== Rattus norvegicus Gnpda1, Glucosamine-6-phosphate isomerase ==

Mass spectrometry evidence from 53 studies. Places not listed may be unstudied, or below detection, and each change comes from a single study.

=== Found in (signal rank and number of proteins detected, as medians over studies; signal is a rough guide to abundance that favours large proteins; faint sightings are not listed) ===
kidney tubules; rank 590 of 5900 (1 study)
NR8383 cells; rank 670 of 6000 (1 study)
kidney; rank 860 of 6200 (4 studies, 340 to 1500)
cultured neuronal cells; rank 1100 of 6300 (1 study)
INS-1E cells; rank 1200 of 6300 (2 studies, 880 to 1400)
nucleus accumbens; rank 1300 of 5900 (2 studies, 890 to 1600)
PC12 cells; rank 1000 of 3700 (2 studies, 670 to 1400)
thymus; rank 1000 of 3800 (1 study)
spermatocytes; rank 1100 of 4300 (1 study)
glomerulus; rank 1300 of 6200 (1 study)
spermatids; rank 1200 of 4200 (1 study)
testis; rank 1300 of 4400 (2 studies, 730 to 1800)
urine; rank 850 of 1900 (1 study)
prostate; rank 1300 of 3900 (1 study)
primitive heart tube; rank 1800 of 7100 (1 study)
medial prefrontal cortex; rank 1500 of 4500 (1 study)
cardiomyocytes; rank 1600 of 5500 (1 study)
neurointermediate lobe of pituitary; rank 1900 of 7400 (2 studies, 1600 to 2100)
right ventricle; rank 1600 of 5300 (1 study)
heart primordium; rank 1900 of 7200 (1 study)
lung; rank 2000 of 7600 (2 studies, 1200 to 2900)
Sertoli cells; rank 1600 of 4400 (1 study)
left ventricle; rank 1900 of 5400 (1 study)
medial amygdala; rank 1700 of 4500 (1 study)
INS-1 cells; rank 1800 of 5000 (1 study)
right atrium; rank 2000 of 5700 (1 study)
trigeminal ganglion; rank 1900 of 4800 (1 study)
brain; rank 1600 of 3300 (5 studies, 1200 to 2400)
heart left ventricle; rank 1600 of 3300 (3 studies, 1300 to 2100)
heart; rank 2000 of 4600 (5 studies, 1900 to 2200)
left atrium; rank 2200 of 5600 (1 study)
cerebellum molecular layer; rank 2200 of 5100 (1 study)
cerebral cortex; rank 1900 of 3900 (1 study)
hippocampus; rank 2200 of 5200 (6 studies, 1400 to 2900)
submandibular gland; rank 2100 of 4700 (1 study)
ovary; rank 1700 of 2400 (1 study)
spinal cord; rank 2800 of 6700 (2 studies, 1900 to 3700)
cerebellar white matter; rank 2500 of 4900 (1 study)
oligodendrocyte precursor cells; rank 2200 of 3400 (1 study)
skeletal muscle; rank 2300 of 3400 (1 study)
bone marrow mesenchymal stromal cells; rank 3400 of 7300 (1 study)
RCS cells; rank 2300 of 3400 (1 study)
frontal cortex; rank 3300 of 6700 (1 study)
R28 cells; rank 2900 of 4200 (1 study)

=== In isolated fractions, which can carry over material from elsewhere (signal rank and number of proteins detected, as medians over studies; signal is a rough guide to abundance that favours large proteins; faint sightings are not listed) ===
INS-1E cells, cytoplasm; rank 480 of 6800 (1 study)
outer renal cortex, depleted of abundant proteins; rank 360 of 1500 (1 study)
juxtamedullary renal cortex, depleted of abundant proteins; rank 390 of 1500 (1 study)
cultured neuronal cells, culture medium; rank 700 of 2900 (1 study)

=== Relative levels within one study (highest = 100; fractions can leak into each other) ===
kidney 100, testis 50, skeletal muscle 29, lung 23
tumor cell spheroids 100, angiotumoroids 92, microvascular fragment spheroids 42
fractions of INS-1E cells: cytoplasm 100, whole 19, membranes 1, nucleus 1

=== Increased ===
angiotumoroid (tumor cells plus microvascular fragments) vs microvascular fragment spheroid, in angiotumoroids of primary rat breast tumor cells co-cultured with adipose-derived microvascular fragments in low-attachment culture vs spheroids of rat adipose-derived microvascular fragments grown in low-attachment culture: 2.2-fold (n=4)

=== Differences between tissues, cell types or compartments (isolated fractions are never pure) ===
brain vs liver, in Rattus norvegicus: quantified only in brain (n=3)
cytoplasm vs total lysate, in Rattus norvegicus INS-1E cells: 3.7-fold higher (n=3)
membrane fraction vs total lysate, in Rattus norvegicus INS-1E cells: 33-fold lower (n=3)
nucleus vs total lysate, in Rattus norvegicus INS-1E cells: 31-fold lower (n=3)
kidney vs liver, in Rattus norvegicus: quantified only in kidney (n=3)
tubules vs glomeruli, after ex vivo perifusion, in Rattus norvegicus: 3.9-fold higher (n=3)
lung vs kidney, in Rattus norvegicus: 4.6-fold lower (n=4)
leg muscle vs kidney, in Rattus norvegicus: 3-fold lower (n=4)
testis vs kidney, in Rattus norvegicus: 1.9-fold lower (n=4)